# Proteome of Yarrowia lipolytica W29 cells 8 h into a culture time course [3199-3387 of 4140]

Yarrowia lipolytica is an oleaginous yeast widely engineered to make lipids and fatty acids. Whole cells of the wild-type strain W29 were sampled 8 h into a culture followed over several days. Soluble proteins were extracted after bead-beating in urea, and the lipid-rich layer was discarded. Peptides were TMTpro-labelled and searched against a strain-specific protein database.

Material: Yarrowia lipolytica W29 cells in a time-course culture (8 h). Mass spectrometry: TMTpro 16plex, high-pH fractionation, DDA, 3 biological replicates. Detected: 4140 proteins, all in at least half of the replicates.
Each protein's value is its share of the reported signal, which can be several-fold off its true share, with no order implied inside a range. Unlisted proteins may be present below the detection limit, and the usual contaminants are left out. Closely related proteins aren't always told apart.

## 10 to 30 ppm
id	protein name
ATG13	Note:Similar to ATG13 Autophagy-related protein 13 (Yarrowia lipolytica (strain CLIB 122 / E 150))
BUR1	Note:Similar to BUR1 Serine/threonine-protein kinase BUR1 (Yarrowia lipolytica (strain CLIB 122 / E 150))
CWC24	Note:Similar to CWC24 Pre-mRNA-splicing factor CWC24 (Yarrowia lipolytica (strain CLIB 122 / E 150))
DPH2	Note:Similar to DPH2 2-(3-amino-3-carboxypropyl)histidine synthase subunit 2 (Yarrowia lipolytica (strain CLIB 122 / E 150))
FMN1	Note:Similar to FMN1 Riboflavin kinase (Yarrowia lipolytica (strain CLIB 122 / E 150))
GPR1	Note:Similar to GPR1 Glyoxylate pathway regulator (Yarrowia lipolytica (strain CLIB 122 / E 150))
IPI3	Note:Similar to IPI3 Pre-rRNA-processing protein IPI3 (Yarrowia lipolytica (strain CLIB 122 / E 150))
KEX1	Note:Similar to KEX1 Pheromone-processing carboxypeptidase KEX1 (Yarrowia lipolytica (strain CLIB 122 / E 150))
KU80	Note:Similar to KU80 ATP-dependent DNA helicase II subunit 2 (Yarrowia lipolytica (strain CLIB 122 / E 150))
MED7	Note:Similar to MED7 Mediator of RNA polymerase II transcription subunit 7 (Yarrowia lipolytica (strain CLIB 122 / E 150))
MED8	Note:Similar to MED8 Mediator of RNA polymerase II transcription subunit 8 (Yarrowia lipolytica (strain CLIB 122 / E 150))
MED9	Note:Protein of unknown function
PPM2	Note:Similar to PPM2 tRNA wybutosine-synthesizing protein 4 (Yarrowia lipolytica (strain CLIB 122 / E 150))
PRP45	Note:Similar to PRP45 Pre-mRNA-processing protein 45 (Yarrowia lipolytica (strain CLIB 122 / E 150))
RGR1	Note:Similar to RGR1 Mediator of RNA polymerase II transcription subunit 14 (Yarrowia lipolytica (strain CLIB 122 / E 150))
RRP36	Note:Similar to RRP36 rRNA biogenesis protein RRP36 (Yarrowia lipolytica (strain CLIB 122 / E 150))
RRT14	Note:Protein of unknown function
SPC19	Note:Similar to SPC19 DASH complex subunit SPC19 (Yarrowia lipolytica (strain CLIB 122 / E 150))
SRB6	Note:Similar to SRB6 Mediator of RNA polymerase II transcription subunit 22 (Yarrowia lipolytica (strain CLIB 122 / E 150))
TRM8	Note:Similar to TRM8 tRNA (guanine-N(7)-)-methyltransferase (Yarrowia lipolytica (strain CLIB 122 / E 150))
YAE1	Note:Similar to YAE1 Protein YAE1 (Yarrowia lipolytica (strain CLIB 122 / E 150))
YALI_ATCC20460_A000060.1	Note:Protein of unknown function
YALI_ATCC20460_A000450.1	Note:Similar to acmB Methyl acetate hydrolase (Gordonia sp. (strain TY-5))
YALI_ATCC20460_A001180.1	Note:Protein of unknown function
YALI_ATCC20460_A001450.1	Note:Protein of unknown function
YALI_ATCC20460_A001780.1	
YALI_ATCC20460_A002790.1	Note:Similar to PPIL3 Peptidyl-prolyl cis-trans isomerase-like 3 (Gallus gallus)
YALI_ATCC20460_A003960.1	Note:Similar to RNASEH1 Ribonuclease H1 (Homo sapiens)
YALI_ATCC20460_A004400.1	Note:Similar to SCC2 Sister chromatid cohesion protein 2 (Eremothecium gossypii (strain ATCC 10895 / CBS 109.51 / FGSC 9923 / NRRL Y-1056))
YALI_ATCC20460_A004750.1	Note:Similar to NOP8 60S ribosome subunit biogenesis protein NOP8 (Saccharomyces cerevisiae (strain ATCC 204508 / S288c))
YALI_ATCC20460_A004970.1	Note:Similar to SPAC589.05c Queuosine 5'-phosphate N-glycosylase/hydrolase (Schizosaccharomyces pombe (strain 972 / ATCC 24843))
YALI_ATCC20460_A005220.1	Note:Similar to AIR2 Protein AIR2 (Saccharomyces cerevisiae (strain ATCC 204508 / S288c))
YALI_ATCC20460_A005640.1	Note:Similar to sen54 Probable tRNA-splicing endonuclease subunit sen54 (Schizosaccharomyces pombe (strain 972 / ATCC 24843))
YALI_ATCC20460_A006570.1	Note:Protein of unknown function
YALI_ATCC20460_A006740.1	Note:Protein of unknown function
YALI_ATCC20460_B000510.1	Note:Protein of unknown function
YALI_ATCC20460_B000600.1	Note:Protein of unknown function
YALI_ATCC20460_B000660.1	Note:Similar to MCP2 ABC1 family protein MCP2 (Saccharomyces cerevisiae (strain ATCC 204508 / S288c))
YALI_ATCC20460_B000720.1	Note:Similar to TDA4 Topoisomerase I damage affected protein 4 (Saccharomyces cerevisiae (strain ATCC 204508 / S288c))
YALI_ATCC20460_B001180.1	Note:Protein of unknown function
YALI_ATCC20460_B002200.1	Note:Protein of unknown function
YALI_ATCC20460_B003170.1	Note:Similar to YER134C Putative magnesium-dependent phosphatase YER134C (Saccharomyces cerevisiae (strain ATCC 204508 / S288c))
YALI_ATCC20460_B003470.1	Note:Similar to prp16 Pre-mRNA-splicing factor ATP-dependent RNA helicase prp16 (Schizosaccharomyces pombe (strain 972 / ATCC 24843))
YALI_ATCC20460_B004320.1	Note:Similar to SPAC18B11.09c Putative acetyltransferase C18B11.09c (Schizosaccharomyces pombe (strain 972 / ATCC 24843))
YALI_ATCC20460_B004420.1	Note:Similar to spp1 DNA primase small subunit (Schizosaccharomyces pombe (strain 972 / ATCC 24843))
YALI_ATCC20460_B004580.1	Note:Protein of unknown function
YALI_ATCC20460_B004690.1	Note:Similar to DHR2 Probable ATP-dependent RNA helicase DHR2 (Saccharomyces cerevisiae (strain ATCC 204508 / S288c))
YALI_ATCC20460_B005820.1	Note:Similar to nrk1 Nicotinamide riboside kinase (Schizosaccharomyces pombe (strain 972 / ATCC 24843))
YALI_ATCC20460_B006060.1	Note:Similar to FHL1 Pre-rRNA-processing protein FHL1 (Saccharomyces cerevisiae (strain ATCC 204508 / S288c))
YALI_ATCC20460_B006220.1	Note:Protein of unknown function
YALI_ATCC20460_B006410.1	Note:Similar to ERG12 Mevalonate kinase (Candida albicans (strain SC5314 / ATCC MYA-2876))
YALI_ATCC20460_B006740.1	Note:Similar to vps25 Vacuolar protein-sorting-associated protein 25 (Danio rerio)
YALI_ATCC20460_B007070.1	Note:Similar to ERV14 ER-derived vesicles protein ERV14 (Saccharomyces cerevisiae (strain ATCC 204508 / S288c))
YALI_ATCC20460_B007940.1	Note:Similar to PEX3 Peroxisomal biogenesis factor 3 (Pichia angusta)
YALI_ATCC20460_B009010.1	
YALI_ATCC20460_B009400.1	Note:Similar to tbp1 TATA-box-binding protein (Schizosaccharomyces pombe (strain 972 / ATCC 24843))
YALI_ATCC20460_B009450.1	Note:Similar to bub1 Spindle assembly checkpoint serine/threonine-protein kinase bub1 (Schizosaccharomyces pombe (strain 972 / ATCC 24843))
YALI_ATCC20460_C000320.1	Note:Similar to CPY1 Carboxypeptidase Y (Candida albicans)
YALI_ATCC20460_C000570.1	Note:Similar to YLR278C Uncharacterized transcriptional regulatory protein YLR278C (Saccharomyces cerevisiae (strain ATCC 204508 / S288c))
YALI_ATCC20460_C000580.1	Note:Similar to STUB1 E3 ubiquitin-protein ligase CHIP (Gallus gallus)
YALI_ATCC20460_C000870.1	Note:Similar to ucp12 Putative ATP-dependent RNA helicase ucp12 (Schizosaccharomyces pombe (strain 972 / ATCC 24843))
YALI_ATCC20460_C000930.1	Note:Protein of unknown function
YALI_ATCC20460_C001190.1	Note:Protein of unknown function
YALI_ATCC20460_C001430.1	Note:Similar to EFM2 Protein-lysine N-methyltransferase EFM2 (Saccharomyces cerevisiae (strain ATCC 204508 / S288c))
YALI_ATCC20460_C001520.1	Note:Similar to prp19 Pre-mRNA-processing factor 19 (Schizosaccharomyces pombe (strain 972 / ATCC 24843))
YALI_ATCC20460_C001650.1	Note:Similar to nce101 Non-classical export protein 1 (Schizosaccharomyces pombe (strain 972 / ATCC 24843))
YALI_ATCC20460_C001670.1	Note:Protein of unknown function
YALI_ATCC20460_C002030.1	Note:Protein of unknown function
YALI_ATCC20460_C002390.1	Note:Similar to ANT1 Peroxisomal adenine nucleotide transporter 1 (Saccharomyces cerevisiae (strain ATCC 204508 / S288c))
YALI_ATCC20460_C002890.1	Note:Similar to SPAC6G10.03c Probable cardiolipin-specific deacylase 1, mitochondrial (Schizosaccharomyces pombe (strain 972 / ATCC 24843))
YALI_ATCC20460_C004330.1	Note:Similar to Prpf8 Pre-mRNA-processing-splicing factor 8 (Mus musculus)
YALI_ATCC20460_C004360.1	Note:Similar to MRX11 MIOREX complex component 11 (Saccharomyces cerevisiae (strain ATCC 204508 / S288c))
YALI_ATCC20460_C005300.1	Note:Similar to rho2 GTP-binding protein rho2 (Schizosaccharomyces pombe (strain 972 / ATCC 24843))
YALI_ATCC20460_C005330.1	Note:Similar to RRP7 Ribosomal RNA-processing protein 7 (Saccharomyces cerevisiae (strain ATCC 204508 / S288c))
YALI_ATCC20460_C005560.1	Note:Similar to prpF 2-methyl-aconitate isomerase (Shewanella oneidensis (strain ATCC 700550 / JCM 31522 / CIP 106686 / LMG 19005 / NCIMB 14063 / MR-1))
YALI_ATCC20460_C005900.1	Note:Protein of unknown function
YALI_ATCC20460_C006540.1	Note:Similar to GIT2 Glycerophosphodiester transporter GIT2 (Candida albicans (strain SC5314 / ATCC MYA-2876))
YALI_ATCC20460_C007110.1	Note:Similar to fsa6 Fusarisetin A cluster transcription factor fsa6 (Fusarium sp. (strain FN080326))
YALI_ATCC20460_C008270.1	Note:Protein of unknown function
YALI_ATCC20460_C008520.1	Note:Similar to rio1 Serine/threonine-protein kinase rio1 (Dictyostelium discoideum)
YALI_ATCC20460_C008730.1	Note:Similar to ASG1 Activator of stress genes 1 (Saccharomyces cerevisiae (strain ATCC 204508 / S288c))
YALI_ATCC20460_D001260.1	Note:Similar to cog4 Conserved oligomeric Golgi complex subunit 4 (Schizosaccharomyces pombe (strain 972 / ATCC 24843))
YALI_ATCC20460_D001650.1	Note:Similar to ARMGADRAFT_1018437 Short-chain dehydrogenase/reductase ARMGADRAFT_1018437 (Armillaria gallica)
YALI_ATCC20460_D001680.1	Note:Similar to ABCD2 ATP-binding cassette sub-family D member 2 (Homo sapiens)
YALI_ATCC20460_D001890.1	Note:Similar to ash2 Set1 complex component ash2 (Schizosaccharomyces pombe (strain 972 / ATCC 24843))
YALI_ATCC20460_D003180.1	Note:Protein of unknown function
YALI_ATCC20460_D003220.1	Note:Protein of unknown function
YALI_ATCC20460_D004120.1	Note:Protein of unknown function
YALI_ATCC20460_D004610.1	Note:Similar to vps53 Vacuolar protein sorting-associated protein 53 (Schizosaccharomyces pombe (strain 972 / ATCC 24843))
YALI_ATCC20460_D005150.1	Note:Protein of unknown function
YALI_ATCC20460_D005900.1	Note:Similar to TPS2 Trehalose-phosphatase (Saccharomyces cerevisiae (strain ATCC 204508 / S288c))
YALI_ATCC20460_D006690.1	Note:Similar to SRX1 Sulfiredoxin (Saccharomyces cerevisiae (strain ATCC 204508 / S288c))
YALI_ATCC20460_D008130.1	Note:Similar to GPN2 GPN-loop GTPase 2 (Saccharomyces cerevisiae (strain ATCC 204508 / S288c))
YALI_ATCC20460_D008220.1	Note:Similar to CEF1 Pre-mRNA-splicing factor CEF1 (Yarrowia lipolytica (strain CLIB 122 / E 150))
YALI_ATCC20460_D008410.1	Note:Protein of unknown function
YALI_ATCC20460_D009190.1	Note:Similar to sec-61 Protein transport protein SEC61 subunit alpha (Neurospora crassa (strain ATCC 24698 / 74-OR23-1A / CBS 708.71 / DSM 1257 / FGSC 987))
YALI_ATCC20460_D009320.1	Note:Protein of unknown function
YALI_ATCC20460_D009450.1	Note:Protein of unknown function
YALI_ATCC20460_D010310.1	Note:Protein of unknown function
YALI_ATCC20460_D011050.1	Note:Protein of unknown function
YALI_ATCC20460_D011320.1	Note:Similar to vas2 AP-1 complex subunit sigma-1 (Schizosaccharomyces pombe (strain 972 / ATCC 24843))
YALI_ATCC20460_E000130.1	Note:Similar to cyp8 Peptidyl-prolyl cis-trans isomerase cyp8 (Schizosaccharomyces pombe (strain 972 / ATCC 24843))
YALI_ATCC20460_E000840.1	Note:Protein of unknown function
YALI_ATCC20460_E000950.1	Note:Similar to CMC1 COX assembly mitochondrial protein (Saccharomyces cerevisiae (strain YJM789))
YALI_ATCC20460_E001340.1	Note:Similar to CEG1 mRNA-capping enzyme subunit alpha (Yarrowia lipolytica (strain CLIB 122 / E 150))
YALI_ATCC20460_E001590.1	Note:Protein of unknown function
YALI_ATCC20460_E001620.1	Note:Protein of unknown function
YALI_ATCC20460_E002480.1	Note:Similar to SRE1 GATA-type transcription factor SRE1 (Cochliobolus heterostrophus (strain C4 / ATCC 48331 / race T))
YALI_ATCC20460_E002910.1	Note:Protein of unknown function
YALI_ATCC20460_E003060.1	Note:Similar to mip1 Target of rapamycin complex 1 subunit mip1 (Schizosaccharomyces pombe (strain 972 / ATCC 24843))
YALI_ATCC20460_E003590.1	Note:Protein of unknown function
YALI_ATCC20460_E004190.1	Note:Similar to SPAC1B3.02c Transcription elongation factor 1 homolog (Schizosaccharomyces pombe (strain 972 / ATCC 24843))
YALI_ATCC20460_E005410.1	Note:Protein of unknown function
YALI_ATCC20460_E005570.1	Note:Similar to JMJ32 Lysine-specific demethylase JMJ32 (Arabidopsis thaliana)
YALI_ATCC20460_E006300.1	Note:Similar to YFH1 Frataxin homolog, mitochondrial (Saccharomyces cerevisiae (strain ATCC 204508 / S288c))
YALI_ATCC20460_E006430.1	Note:Similar to Ap1b1 AP-1 complex subunit beta-1 (Mus musculus)
YALI_ATCC20460_E006500.1	Note:Similar to CTR2 Copper transport protein CTR2 (Saccharomyces cerevisiae (strain ATCC 204508 / S288c))
YALI_ATCC20460_E006860.1	Note:Similar to SPAC1071.09c Uncharacterized J domain-containing protein C1071.09c (Schizosaccharomyces pombe (strain 972 / ATCC 24843))
YALI_ATCC20460_E007090.1	Note:Similar to PST2 Protoplast secreted protein 2 (Saccharomyces cerevisiae (strain ATCC 204508 / S288c))
YALI_ATCC20460_E007320.1	Note:Protein of unknown function
YALI_ATCC20460_E007640.1	Note:Similar to fabD Malonyl CoA-acyl carrier protein transacylase (Escherichia coli O6:H1 (strain CFT073 / ATCC 700928 / UPEC))
YALI_ATCC20460_E007680.1	Note:Similar to phf1 SWM histone demethylase complex subunit phf1 (Schizosaccharomyces pombe (strain 972 / ATCC 24843))
YALI_ATCC20460_E007880.1	Note:Protein of unknown function
YALI_ATCC20460_E007980.1	Note:Similar to YNL035C Uncharacterized WD repeat-containing protein YNL035C (Saccharomyces cerevisiae (strain ATCC 204508 / S288c))
YALI_ATCC20460_E007990.1	Note:Protein of unknown function
YALI_ATCC20460_E008660.1	Note:Similar to SCW11 Probable family 17 glucosidase SCW11 (Saccharomyces cerevisiae (strain ATCC 204508 / S288c))
YALI_ATCC20460_E009850.1	Note:Protein of unknown function
YALI_ATCC20460_E010150.1	Note:Similar to YALI0E24651g Pheromone-regulated membrane protein 10 (Yarrowia lipolytica (strain CLIB 122 / E 150))
YALI_ATCC20460_E010200.1	Note:Similar to TRM112 Multifunctional methyltransferase subunit TRM112 (Saccharomyces cerevisiae (strain ATCC 204508 / S288c))
YALI_ATCC20460_E010230.1	Note:Protein of unknown function
YALI_ATCC20460_E010650.1	Note:Similar to SPBC83.09c LIN1-like protein (Schizosaccharomyces pombe (strain 972 / ATCC 24843))
YALI_ATCC20460_E010730.1	Note:Similar to YDR338C Uncharacterized transporter YDR338C (Saccharomyces cerevisiae (strain ATCC 204508 / S288c))
YALI_ATCC20460_E011050.1	Note:Protein of unknown function
YALI_ATCC20460_E011470.1	Note:Similar to YMC1 Mitochondrial glycine transporter YMC1 (Saccharomyces cerevisiae (strain ATCC 204508 / S288c))
YALI_ATCC20460_E011710.1	Note:Similar to TRY3 Transcriptional regulator of yeast form adherence 3 (Candida albicans (strain SC5314 / ATCC MYA-2876))
YALI_ATCC20460_E012120.1	Note:Similar to sdh3 Succinate dehydrogenase cytochrome B subunit, mitochondrial (Schizosaccharomyces pombe (strain 972 / ATCC 24843))
YALI_ATCC20460_E012250.1	Note:Protein of unknown function
YALI_ATCC20460_E012350.1	Note:Protein of unknown function
YALI_ATCC20460_E012480.1	Note:Similar to PRKRIP1 PRKR-interacting protein 1 (Homo sapiens)
YALI_ATCC20460_E012700.1	Note:Protein of unknown function
YALI_ATCC20460_E013430.1	Note:Similar to SPAC10F6.04 RCC1 repeat-containing protein C10F6.04 (Schizosaccharomyces pombe (strain 972 / ATCC 24843))
YALI_ATCC20460_E013440.1	Note:Similar to AAEL010953 Protein OPI10 homolog (Aedes aegypti)
YALI_ATCC20460_E013550.1	Note:Similar to nudA Dynein heavy chain, cytoplasmic (Emericella nidulans (strain FGSC A4 / ATCC 38163 / CBS 112.46 / NRRL 194 / M139))
YALI_ATCC20460_E013910.1	Note:Similar to YDR061W Uncharacterized ABC transporter ATP-binding protein YDR061W (Saccharomyces cerevisiae (strain ATCC 204508 / S288c))
YALI_ATCC20460_E014140.1	Note:Similar to KCH1 Low affinity K(+) transporter 1 (Saccharomyces cerevisiae (strain ATCC 204508 / S288c))
YALI_ATCC20460_E014290.1	Note:Similar to COX19 Cytochrome c oxidase assembly protein COX19 (Eremothecium gossypii (strain ATCC 10895 / CBS 109.51 / FGSC 9923 / NRRL Y-1056))
YALI_ATCC20460_F000050.1	Note:Similar to ZRC1 Vacuolar zinc transporter ZRC1 (Saccharomyces cerevisiae (strain ATCC 204508 / S288c))
YALI_ATCC20460_F000320.1	Note:Similar to HOS4 Protein HOS4 (Saccharomyces cerevisiae (strain ATCC 204508 / S288c))
YALI_ATCC20460_F000900.1	Note:Protein of unknown function
YALI_ATCC20460_F001010.1	Note:Similar to NHX1 Endosomal/prevacuolar sodium/hydrogen exchanger (Saccharomyces cerevisiae (strain ATCC 204508 / S288c))
YALI_ATCC20460_F001200.1	Note:Similar to YBR096W Probable thioesterase YBR096W (Saccharomyces cerevisiae (strain ATCC 204508 / S288c))
YALI_ATCC20460_F001210.1	Note:Protein of unknown function
YALI_ATCC20460_F001700.1	Note:Similar to CCZ1 Vacuolar fusion protein CCZ1 homolog (Gallus gallus)
YALI_ATCC20460_F002010.1	Note:Protein of unknown function
YALI_ATCC20460_F002370.1	Note:Similar to RIM2 Mitochondrial carrier protein RIM2 (Saccharomyces cerevisiae (strain ATCC 204508 / S288c))
YALI_ATCC20460_F002910.1	Note:Similar to smd2 Small nuclear ribonucleoprotein Sm D2 (Schizosaccharomyces pombe (strain 972 / ATCC 24843))
YALI_ATCC20460_F003220.1	Note:Similar to vps52 Vacuolar protein sorting-associated protein 52 (Schizosaccharomyces pombe (strain 972 / ATCC 24843))
YALI_ATCC20460_F003380.1	Note:Protein of unknown function
YALI_ATCC20460_F003760.1	Note:Similar to cnd3 Condensin complex subunit 3 (Schizosaccharomyces pombe (strain 972 / ATCC 24843))
YALI_ATCC20460_F003940.1	Note:Similar to GRP2 Putative NADPH-dependent methylglyoxal reductase GRP2 (Candida albicans (strain SC5314 / ATCC MYA-2876))
YALI_ATCC20460_F004080.1	Note:Protein of unknown function
YALI_ATCC20460_F004310.1	Note:Similar to OMA1 Mitochondrial metalloendopeptidase OMA1 (Saccharomyces cerevisiae (strain ATCC 204508 / S288c))
YALI_ATCC20460_F004460.1	Note:Protein of unknown function
YALI_ATCC20460_F004500.1	Note:Protein of unknown function
YALI_ATCC20460_F004890.1	Note:Similar to SIR2 NAD-dependent histone deacetylase SIR2 (Kluyveromyces lactis (strain ATCC 8585 / CBS 2359 / DSM 70799 / NBRC 1267 / NRRL Y-1140 / WM37))
YALI_ATCC20460_F005090.1	Note:Protein of unknown function
YALI_ATCC20460_F005700.1	Note:Similar to NUP188 Nucleoporin NUP188 (Chaetomium thermophilum (strain DSM 1495 / CBS 144.50 / IMI 039719))
YALI_ATCC20460_F006970.1	Note:Similar to CHIP E3 ubiquitin-protein ligase CHIP (Arabidopsis thaliana)
YALI_ATCC20460_F007000.1	Note:Similar to csnB COP9 signalosome complex subunit 2 (Emericella nidulans (strain FGSC A4 / ATCC 38163 / CBS 112.46 / NRRL 194 / M139))
YALI_ATCC20460_F007070.1	Note:Similar to VPS3 Vacuolar protein sorting-associated protein 3 (Saccharomyces cerevisiae (strain ATCC 204508 / S288c))
YALI_ATCC20460_F007300.1	Note:Similar to RPB9 DNA-directed RNA polymerase II subunit RPB9 (Eremothecium gossypii (strain ATCC 10895 / CBS 109.51 / FGSC 9923 / NRRL Y-1056))
YALI_ATCC20460_F007450.1	Note:Similar to Eif4e2 Eukaryotic translation initiation factor 4E type 2 (Mus musculus)
YALI_ATCC20460_F007560.1	Note:Protein of unknown function
YALI_ATCC20460_F007660.1	Note:Similar to AIM14 Probable metalloreductase AIM14 (Yarrowia lipolytica (strain CLIB 122 / E 150))
YALI_ATCC20460_F007840.1	Note:Similar to Y53F4B.39 Beta-lactamase-like protein 2 homolog (Caenorhabditis elegans)
YALI_ATCC20460_F007990.1	Note:Protein of unknown function
YALI_ATCC20460_F008020.1	Note:Protein of unknown function
YALI_ATCC20460_F008420.1	Note:Similar to mscB Mechanosensitive ion channel protein BA (Emericella nidulans (strain FGSC A4 / ATCC 38163 / CBS 112.46 / NRRL 194 / M139))
YALI_ATCC20460_F008610.1	Note:Similar to REB1 DNA-binding protein REB1 (Kluyveromyces lactis (strain ATCC 8585 / CBS 2359 / DSM 70799 / NBRC 1267 / NRRL Y-1140 / WM37))
YALI_ATCC20460_F009560.1	Note:Similar to RB0789 5-hydroxyisourate hydrolase 1 (Rhizobium meliloti (strain 1021))
YALI_ATCC20460_F009570.1	Note:Similar to PGR Protein PGR (Arabidopsis thaliana)
YALI_ATCC20460_F010080.1	Note:Protein of unknown function
YALI_ATCC20460_F010290.1	Note:Similar to VMA3 V-type proton ATPase subunit c (Candida tropicalis)
YALI_ATCC20460_F011570.1	Note:Protein of unknown function
YALI_ATCC20460_F012120.1	Note:Similar to NIT2 Deaminated glutathione amidase (Saccharomyces cerevisiae (strain ATCC 204508 / S288c))
YALI_ATCC20460_F012860.1	Note:Similar to cwf18 Pre-mRNA-splicing factor cwf18 (Schizosaccharomyces pombe (strain 972 / ATCC 24843))
YALI_ATCC20460_F013160.1	Note:Protein of unknown function
YALI_ATCC20460_F013180.1	Note:Similar to SHY1 Cytochrome oxidase assembly protein SHY1 (Saccharomyces cerevisiae (strain ATCC 204508 / S288c))
YOP1	Note:Similar to YOP1 Protein YOP1 (Yarrowia lipolytica (strain CLIB 122 / E 150))